Daphnia magna APZ42_017386 – PPPDE domain-containing protein [A0A164ZUC3]

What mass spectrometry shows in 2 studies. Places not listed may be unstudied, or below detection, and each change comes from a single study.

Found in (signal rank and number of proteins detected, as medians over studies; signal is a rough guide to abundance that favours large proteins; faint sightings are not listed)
whole body | no. 680 of 4400 (1 study)
whole organism | no. 940 of 2300 (1 study)
gut | no. 2100 of 5000 (1 study)